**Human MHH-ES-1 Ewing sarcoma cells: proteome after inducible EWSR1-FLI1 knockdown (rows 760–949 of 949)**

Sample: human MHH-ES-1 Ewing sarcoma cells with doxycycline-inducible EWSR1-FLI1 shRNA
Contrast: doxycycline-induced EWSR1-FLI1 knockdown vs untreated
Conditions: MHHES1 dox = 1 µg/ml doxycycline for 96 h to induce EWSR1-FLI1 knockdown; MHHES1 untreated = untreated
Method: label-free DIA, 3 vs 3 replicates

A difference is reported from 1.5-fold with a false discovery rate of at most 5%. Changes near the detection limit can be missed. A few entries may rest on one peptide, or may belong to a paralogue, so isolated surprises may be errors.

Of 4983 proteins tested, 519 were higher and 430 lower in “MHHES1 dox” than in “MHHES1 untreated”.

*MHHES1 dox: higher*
BAIAP2, BAR/IMD domain-containing adapter protein 2 [Q9UQB8]: 1.7×, 3/3 agree, q=0.03
CAPN2, Calpain-2 catalytic subunit [P17655]: 1.7×, 3/3 agree, q=0.0007
EPHA3, Ephrin type-A receptor 3 [P29320]: 1.7×, 3/3 agree, q=0.002
OTUD7B, OTU domain-containing protein 7B [Q6GQQ9]: 1.7×, 3/3 agree, q=0.01
RRBP1, Ribosome-binding protein 1 [Q9P2E9]: 1.7×, 3/3 agree, q=0.001
NADK2, NAD kinase 2, mitochondrial [Q4G0N4]: 1.7×, 3/3 agree, q=0.0009
KDELR1, ER lumen protein-retaining receptor 1 [P24390]: 1.7×, 3/3 agree, q=0.005
PPP2R5A, Serine/threonine-protein phosphatase 2A 56 kDa regulatory subunit alpha isoform [Q15172]: 1.7×, 3/3 agree, q=0.02
FSAF1, 40S small subunit processome assembly factor 1 [Q8NDD1]: 1.7×, 3/3 agree, q=0.005
ECI1, Enoyl-CoA delta isomerase 1, mitochondrial [P42126]: 1.7×, 3/3 agree, q=0.0009
WRNIP1, ATPase WRNIP1 [Q96S55]: 1.7×, 3/3 agree, q=0.002
GCLM, Glutamate--cysteine ligase regulatory subunit [P48507]: 1.7×, 3/3 agree, q=0.0006
SYT15, Synaptotagmin-15 [Q9BQS2]: 1.7×, 3/3 agree, q=0.008
PDHB, Pyruvate dehydrogenase E1 component subunit beta, mitochondrial [P11177]: 1.7×, 3/3 agree, q=0.002
PCYOX1, Prenylcysteine oxidase 1 [Q9UHG3]: 1.7×, 3/3 agree, q=0.0006
ANXA5, Annexin A5 [P08758]: 1.7×, 3/3 agree, q=0.0008
H6PD, GDH/6PGL endoplasmic bifunctional protein [O95479]: 1.7×, 3/3 agree, q=0.005
FUBP3, Far upstream element-binding protein 3 [Q96I24]: 1.6×, 3/3 agree, q=0.002
GPSM1, G-protein-signaling modulator 1 [Q86YR5]: 1.6×, 3/3 agree, q=0.009
ELMOD2, ELMO domain-containing protein 2 [Q8IZ81]: 1.6×, 3/3 agree, q=0.009
MRPL12, Large ribosomal subunit protein bL12m [P52815]: 1.6×, 3/3 agree, q=0.01
PPA2, Inorganic pyrophosphatase 2, mitochondrial [Q9H2U2]: 1.6×, 3/3 agree, q=0.01
CIT, Citron Rho-interacting kinase [O14578]: 1.6×, 3/3 agree, q=0.01
DPYSL3, Dihydropyrimidinase-related protein 3 [Q14195]: 1.6×, 3/3 agree, q=0.004
C11orf68, UPF0696 protein C11orf68 [Q9H3H3]: 1.6×, 3/3 agree, q=0.02
AAGAB, Alpha- and gamma-adaptin-binding protein p34 [Q6PD74]: 1.6×, 3/3 agree, q=0.005
PDHA1, Pyruvate dehydrogenase E1 component subunit alpha, somatic form, mitochondrial [P08559]: 1.6×, 3/3 agree, q=0.001
ROCK2, Rho-associated protein kinase 2 [O75116]: 1.6×, 3/3 agree, q=0.03
TMOD3, Tropomodulin-3 [Q9NYL9]: 1.6×, 3/3 agree, q=0.001
DCPS, m7GpppX diphosphatase [Q96C86]: 1.6×, 3/3 agree, q=0.0004
AMFR, E3 ubiquitin-protein ligase AMFR [Q9UKV5]: 1.6×, 3/3 agree, q=0.005
PIK3R4, Phosphoinositide 3-kinase regulatory subunit 4 [Q99570]: 1.6×, 3/3 agree, q=0.002
SP100, Nuclear autoantigen Sp-100 [P23497]: 1.6×, 3/3 agree, q=0.03
CMTR1, Cap-specific mRNA (nucleoside-2'-O-)-methyltransferase 1 [Q8N1G2]: 1.6×, 3/3 agree, q=0.003
ARHGAP12, Rho GTPase-activating protein 12 [Q8IWW6]: 1.6×, 3/3 agree, q=0.01
COPG1, Coatomer subunit gamma-1 [Q9Y678]: 1.6×, 3/3 agree, q=0.0007
RABEPK, Rab9 effector protein with kelch motifs [Q7Z6M1]: 1.6×, 3/3 agree, q=0.007
ZNF532, Zinc finger protein 532 [Q9HCE3]: 1.6×, 3/3 agree, q=0.004
ALDH9A1, 4-trimethylaminobutyraldehyde dehydrogenase [P49189]: 1.6×, 3/3 agree, q=0.0004
ATAD1, Outer mitochondrial transmembrane helix translocase [Q8NBU5]: 1.6×, 3/3 agree, q=0.001
ZC3HAV1, Zinc finger CCCH-type antiviral protein 1 [Q7Z2W4]: 1.6×, 3/3 agree, q=0.0007
CYFIP2, Cytoplasmic FMR1-interacting protein 2 [Q96F07]: 1.6×, 3/3 agree, q=0.01
PLPBP, Pyridoxal phosphate homeostasis protein [O94903]: 1.6×, 3/3 agree, q=0.001
SDC4, Syndecan-4 [P31431]: 1.6×, 3/3 agree, q=0.01
VPS37B, Vacuolar protein sorting-associated protein 37B [Q9H9H4]: 1.6×, 3/3 agree, q=0.006
PRXL2A, Peroxiredoxin-like 2A [Q9BRX8]: 1.6×, 3/3 agree, q=0.001
ATG7, Ubiquitin-like modifier-activating enzyme ATG7 [O95352]: 1.6×, 3/3 agree, q=0.02
PCDHA13, Protocadherin alpha-13 [Q9Y5I0]: 1.6×, 3/3 agree, q=0.006
PPIB, Peptidyl-prolyl cis-trans isomerase B [P23284]: 1.6×, 3/3 agree, q=0.01
IFIT3, Interferon-induced protein with tetratricopeptide repeats 3 [O14879]: 1.6×, 3/3 agree, q=0.001
TM9SF3, Transmembrane 9 superfamily member 3 [Q9HD45]: 1.6×, 3/3 agree, q=0.002
LCP1, Plastin-2 [P13796]: 1.6×, 3/3 agree, q=0.008
HLA-A, HLA class I histocompatibility antigen, A alpha chain [P04439]: 1.6×, 3/3 agree, q=0.0007
RHOC, Rho-related GTP-binding protein RhoC [P08134]: 1.6×, 3/3 agree, q=0.04
C10orf90, (E2-independent) E3 ubiquitin-conjugating enzyme FATS [Q96M02]: 1.6×, 3/3 agree, q=0.007
EPHX1, Epoxide hydrolase 1 [P07099]: 1.6×, 3/3 agree, q=0.002
IGF2BP2, Insulin-like growth factor 2 mRNA-binding protein 2 [Q9Y6M1]: 1.6×, 3/3 agree, q=0.0008
PEG3, Paternally-expressed gene 3 protein [Q9GZU2]: 1.6×, 3/3 agree, q=0.01
STX7, Syntaxin-7 [O15400]: 1.6×, 3/3 agree, q=0.0007
TLN2, Talin-2 [Q9Y4G6]: 1.6×, 3/3 agree, q=0.006
LNPEP, Leucyl-cystinyl aminopeptidase [Q9UIQ6]: 1.6×, 3/3 agree, q=0.001
NCSTN, Nicastrin [Q92542]: 1.6×, 3/3 agree, q=0.01
PACS1, Phosphofurin acidic cluster sorting protein 1 [Q6VY07]: 1.6×, 3/3 agree, q=0.006
TAF5, Transcription initiation factor TFIID subunit 5 [Q15542]: 1.6×, 3/3 agree, q=0.002
G6PD, Glucose-6-phosphate 1-dehydrogenase [P11413]: 1.6×, 3/3 agree, q=0.0006
RCN2, Reticulocalbin-2 [Q14257]: 1.6×, 3/3 agree, q=0.004
PLS3, Plastin-3 [P13797]: 1.6×, 3/3 agree, q=0.001
LIMD2, LIM domain-containing protein 2 [Q9BT23]: 1.6×, 3/3 agree, q=0.01
TPM1, Tropomyosin alpha-1 chain [P09493]: 1.6×, 3/3 agree, q=0.009
FAF2, FAS-associated factor 2 [Q96CS3]: 1.6×, 3/3 agree, q=0.001
SCO1, Protein SCO1 homolog, mitochondrial [O75880]: 1.6×, 3/3 agree, q=0.002
VDAC2, Non-selective voltage-gated ion channel VDAC2 [P45880]: 1.6×, 3/3 agree, q=0.0005
FIS1, Mitochondrial fission 1 protein [Q9Y3D6]: 1.6×, 3/3 agree, q=0.002
BLVRA, Biliverdin reductase A [P53004]: 1.6×, 3/3 agree, q=0.0009
ALCAM, CD166 antigen [Q13740]: 1.6×, 3/3 agree, q=0.001
SEC13, Protein SEC13 homolog [P55735]: 1.6×, 3/3 agree, q=0.002
COQ9, Ubiquinone biosynthesis protein COQ9, mitochondrial [O75208]: 1.6×, 3/3 agree, q=0.02
WDR54, WD repeat-containing protein 54 [Q9H977]: 1.6×, 3/3 agree, q=0.01
THNSL1, Threonine synthase-like 1 [Q8IYQ7]: 1.6×, 3/3 agree, q=0.03
CASP3, Caspase-3 [P42574]: 1.6×, 3/3 agree, q=0.004
ARMC10, Armadillo repeat-containing protein 10 [Q8N2F6]: 1.6×, 3/3 agree, q=0.003
NSDHL, Sterol-4-alpha-carboxylate 3-dehydrogenase, decarboxylating [Q15738]: 1.6×, 3/3 agree, q=0.002
GSS, Glutathione synthetase [P48637]: 1.6×, 3/3 agree, q=0.001
HEBP2, Heme-binding protein 2 [Q9Y5Z4]: 1.6×, 3/3 agree, q=0.04
C11orf54, Ester hydrolase C11orf54 [Q9H0W9]: 1.6×, 3/3 agree, q=0.005
NECAP2, Adaptin ear-binding coat-associated protein 2 [Q9NVZ3]: 1.6×, 3/3 agree, q=0.001
CSTF2, Cleavage stimulation factor subunit 2 [P33240]: 1.6×, 3/3 agree, q=0.007
MAVS, Mitochondrial antiviral-signaling protein [Q7Z434]: 1.6×, 3/3 agree, q=0.0007
SLC25A24, Mitochondrial adenyl nucleotide antiporter SLC25A24 [Q6NUK1]: 1.6×, 3/3 agree, q=0.0008
PDCD6, Programmed cell death protein 6 [O75340]: 1.6×, 3/3 agree, q=0.004
PXDN, Peroxidasin homolog [Q92626]: 1.6×, 3/3 agree, q=0.003
PYGM, Glycogen phosphorylase, muscle form [P11217]: 1.6×, 3/3 agree, q=0.04
SRSF9, Serine/arginine-rich splicing factor 9 [Q13242]: 1.6×, 3/3 agree, q=0.0005
PRDX1, Peroxiredoxin-1 [Q06830]: 1.6×, 3/3 agree, q=0.005
FKBP9, Peptidyl-prolyl cis-trans isomerase FKBP9 [O95302]: 1.6×, 3/3 agree, q=0.001
APP, Amyloid-beta precursor protein [P05067]: 1.6×, 3/3 agree, q=0.006
MRPS6, Small ribosomal subunit protein bS6m [P82932]: 1.6×, 3/3 agree, q=0.01
RNPEP, Aminopeptidase B [Q9H4A4]: 1.6×, 3/3 agree, q=0.0007
FLNB, Filamin-B [O75369]: 1.5×, 3/3 agree, q=0.0007
CARMIL1, F-actin-uncapping protein LRRC16A [Q5VZK9]: 1.5×, 3/3 agree, q=0.009
SMG1, Serine/threonine-protein kinase SMG1 [Q96Q15]: 1.5×, 3/3 agree, q=0.008
CNN2, Calponin-2 [Q99439]: 1.5×, 3/3 agree, q=0.003
COQ5, 2-methoxy-6-polyprenyl-1,4-benzoquinol methylase, mitochondrial [Q5HYK3]: 1.5×, 3/3 agree, q=0.005
TPM3, Tropomyosin alpha-3 chain [P06753]: 1.5×, 3/3 agree, q=0.03
WDR26, WD repeat-containing protein 26 [Q9H7D7]: 1.5×, 3/3 agree, q=0.001
EIF2AK4, eIF-2-alpha kinase GCN2 [Q9P2K8]: 1.5×, 3/3 agree, q=0.01
RETREG3, Reticulophagy regulator 3 [Q86VR2]: 1.5×, 3/3 agree, q=0.04
HERC2, E3 ubiquitin-protein ligase HERC2 [O95714]: 1.5×, 3/3 agree, q=0.003
SQOR, Sulfide:quinone oxidoreductase, mitochondrial [Q9Y6N5]: 1.5×, 3/3 agree, q=0.002
FDFT1, Squalene synthase [P37268]: 1.5×, 3/3 agree, q=0.001
AGAP3, Arf-GAP with GTPase, ANK repeat and PH domain-containing protein 3 [Q96P47]: 1.5×, 3/3 agree, q=0.007
STX4, Syntaxin-4 [Q12846]: 1.5×, 3/3 agree, q=0.01
ARMCX3, Armadillo repeat-containing X-linked protein 3 [Q9UH62]: 1.5×, 3/3 agree, q=0.003
NEK7, Serine/threonine-protein kinase Nek7 [Q8TDX7]: 1.5×, 3/3 agree, q=0.002
WAPL, Wings apart-like protein homolog [Q7Z5K2]: 1.5×, 3/3 agree, q=0.001
CFL2, Cofilin-2 [Q9Y281]: 1.5×, 3/3 agree, q=0.02
SDCBP, Syntenin-1 [O00560]: 1.5×, 3/3 agree, q=0.001
BCKDHB, 2-oxoisovalerate dehydrogenase subunit beta, mitochondrial [P21953]: 1.5×, 3/3 agree, q=0.007
ARL1, ADP-ribosylation factor-like protein 1 [P40616]: 1.5×, 3/3 agree, q=0.003
SUPT6H, Transcription elongation factor SPT6 [Q7KZ85]: 1.5×, 3/3 agree, q=0.02
CAPG, Macrophage-capping protein [P40121]: 1.5×, 3/3 agree, q=0.002
G6PC3, Glucose-6-phosphatase 3 [Q9BUM1]: 1.5×, 3/3 agree, q=0.009
IARS2, Isoleucine--tRNA ligase, mitochondrial [Q9NSE4]: 1.5×, 3/3 agree, q=0.001
CYB5R1, NADH-cytochrome b5 reductase 1 [Q9UHQ9]: 1.5×, 3/3 agree, q=0.0009
MOGS, Mannosyl-oligosaccharide glucosidase [Q13724]: 1.5×, 3/3 agree, q=0.001
DDX1, ATP-dependent RNA helicase DDX1 [Q92499]: 1.5×, 3/3 agree, q=0.0006
ACOT1, Acyl-coenzyme A thioesterase 1 [Q86TX2]: 1.5×, 3/3 agree, q=0.008
THYN1, Thymocyte nuclear protein 1 [Q9P016]: 1.5×, 3/3 agree, q=0.05
TAGLN, Transgelin [Q01995]: 1.5×, 3/3 agree, q=0.02
ABAT, 4-aminobutyrate aminotransferase, mitochondrial [P80404]: 1.5×, 3/3 agree, q=0.02
CADM4, Cell adhesion molecule 4 [Q8NFZ8]: 1.5×, 3/3 agree, q=0.008
DNAJC16, DnaJ homolog subfamily C member 16 [Q9Y2G8]: 1.5×, 3/3 agree, q=0.009
HS6ST2, Heparan-sulfate 6-O-sulfotransferase 2 [Q96MM7]: 1.5×, 3/3 agree, q=0.002
AIFM1, Apoptosis-inducing factor 1, mitochondrial [O95831]: 1.5×, 3/3 agree, q=0.0007
FBN2, Fibrillin-2 [P35556]: 1.5×, 3/3 agree, q=0.003
CKAP4, Cytoskeleton-associated protein 4 [Q07065]: 1.5×, 3/3 agree, q=0.001
MGST1, Microsomal glutathione S-transferase 1 [P10620]: 1.5×, 3/3 agree, q=0.003
NME7, Nucleoside diphosphate kinase homolog 7 [Q9Y5B8]: 1.5×, 3/3 agree, q=0.005
B3GLCT, Beta-1,3-glucosyltransferase [Q6Y288]: 1.5×, 3/3 agree, q=0.03

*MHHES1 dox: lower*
CLPTM1, Putative lipid scramblase CLPTM1 [O96005]: 1.5×, 3/3 agree, q=0.007
BST2, Bone marrow stromal antigen 2 [Q10589]: 1.5×, 3/3 agree, q=0.01
CGGBP1, CGG triplet repeat-binding protein 1 [Q9UFW8]: 1.5×, 3/3 agree, q=0.03
ATAD2, ATPase family AAA domain-containing protein 2 [Q6PL18]: 1.5×, 3/3 agree, q=0.009
LAGE3, EKC/KEOPS complex subunit LAGE3 [Q14657]: 1.5×, 3/3 agree, q=0.007
P4HTM, Transmembrane prolyl 4-hydroxylase [Q9NXG6]: 1.5×, 3/3 agree, q=0.03
TIMM21, Mitochondrial import inner membrane translocase subunit Tim21 [Q9BVV7]: 1.5×, 3/3 agree, q=0.003
DDX20, Probable ATP-dependent RNA helicase DDX20 [Q9UHI6]: 1.5×, 3/3 agree, q=0.002
RPL22, Large ribosomal subunit protein eL22 [P35268]: 1.5×, 3/3 agree, q=0.0007
PCBP1, Poly(rC)-binding protein 1 [Q15365]: 1.5×, 3/3 agree, q=0.003
CDCA8, Borealin [Q53HL2]: 1.5×, 3/3 agree, q=0.03
CHD1, Chromodomain-helicase-DNA-binding protein 1 [O14646]: 1.5×, 3/3 agree, q=0.03
GPATCH8, G patch domain-containing protein 8 [Q9UKJ3]: 1.5×, 3/3 agree, q=0.03
TUT1, Speckle targeted PIP5K1A-regulated poly(A) polymerase [Q9H6E5]: 1.5×, 3/3 agree, q=0.01
CASP7, Caspase-7 [P55210]: 1.5×, 3/3 agree, q=0.002
CHUK, Inhibitor of nuclear factor kappa-B kinase subunit alpha [O15111]: 1.5×, 3/3 agree, q=0.03
BPTF, Nucleosome-remodeling factor subunit BPTF [Q12830]: 1.5×, 3/3 agree, q=0.04
NUP155, Nuclear pore complex protein Nup155 [O75694]: 1.5×, 3/3 agree, q=0.007
GPI, Glucose-6-phosphate isomerase [P06744]: 1.5×, 3/3 agree, q=0.002
PPP2CA, Serine/threonine-protein phosphatase 2A catalytic subunit alpha isoform [P67775]: 1.5×, 3/3 agree, q=0.009
DNAJA1, DnaJ homolog subfamily A member 1 [P31689]: 1.5×, 3/3 agree, q=0.002
ZMPSTE24, CAAX prenyl protease 1 homolog [O75844]: 1.5×, 3/3 agree, q=0.004
RANGAP1, Ran GTPase-activating protein 1 [P46060]: 1.5×, 3/3 agree, q=0.0007
NUCKS1, Nuclear ubiquitous casein and cyclin-dependent kinase substrate 1 [Q9H1E3]: 1.5×, 3/3 agree, q=0.01
HMGN5, High mobility group nucleosome-binding domain-containing protein 5 [P82970]: 1.5×, 3/3 agree, q=0.02
LDHA, L-lactate dehydrogenase A chain [P00338]: 1.5×, 3/3 agree, q=0.005
EBP, 3-beta-hydroxysteroid-Delta(8),Delta(7)-isomerase [Q15125]: 1.5×, 3/3 agree, q=0.006
NCF2, Neutrophil cytosol factor 2 [P19878]: 1.5×, 3/3 agree, q=0.002
G3BP2, Ras GTPase-activating protein-binding protein 2 [Q9UN86]: 1.5×, 3/3 agree, q=0.0004
NASP, Nuclear autoantigenic sperm protein [P49321]: 1.5×, 3/3 agree, q=0.004
PRAME, Melanoma antigen preferentially expressed in tumors [P78395]: 1.5×, 3/3 agree, q=0.01
HOOK2, Protein Hook homolog 2 [Q96ED9]: 1.5×, 3/3 agree, q=0.005
UCK2, Uridine-cytidine kinase 2 [Q9BZX2]: 1.5×, 3/3 agree, q=0.008
MAT2A, S-adenosylmethionine synthase isoform type-2 [P31153]: 1.5×, 3/3 agree, q=0.002
MRPL18, Large ribosomal subunit protein uL18m [Q9H0U6]: 1.5×, 3/3 agree, q=0.004
SNRNP200, U5 small nuclear ribonucleoprotein 200 kDa helicase [O75643]: 1.5×, 3/3 agree, q=0.003
FAM111B, Serine protease FAM111B [Q6SJ93]: 1.5×, 3/3 agree, q=0.05
CYP51A1, Lanosterol 14-alpha demethylase [Q16850]: 1.5×, 3/3 agree, q=0.003
SECISBP2, Selenocysteine insertion sequence-binding protein 2 [Q96T21]: 1.5×, 3/3 agree, q=0.01
TXNL4A, Thioredoxin-like protein 4A [P83876]: 1.5×, 3/3 agree, q=0.003
PRKCB, Protein kinase C beta type [P05771]: 1.5×, 3/3 agree, q=0.002
WBP11, WW domain-binding protein 11 [Q9Y2W2]: 1.5×, 3/3 agree, q=0.02
G3BP1, Ras GTPase-activating protein-binding protein 1 [Q13283]: 1.5×, 3/3 agree, q=0.0007
DDX49, Probable ATP-dependent RNA helicase DDX49 [Q9Y6V7]: 1.5×, 3/3 agree, q=0.009
CHRAC1, Chromatin accessibility complex protein 1 [Q9NRG0]: 1.5×, 3/3 agree, q=0.006
POU2F1, POU domain, class 2, transcription factor 1 [P14859]: 1.5×, 3/3 agree, q=0.03
RHEB, GTP-binding protein Rheb [Q15382]: 1.5×, 3/3 agree, q=0.004
GAPDHS, Glyceraldehyde-3-phosphate dehydrogenase, testis-specific [O14556]: 1.5×, 3/3 agree, q=0.01
COX4I1, Cytochrome c oxidase subunit 4 isoform 1, mitochondrial [P13073]: 1.5×, 3/3 agree, q=0.001
ARPC1A, Actin-related protein 2/3 complex subunit 1A [Q92747]: 1.5×, 3/3 agree, q=0.001
PAICS, Bifunctional phosphoribosylaminoimidazole carboxylase/phosphoribosylaminoimidazole succinocarboxamide synthetase [P22234]: 1.5×, 3/3 agree, q=0.001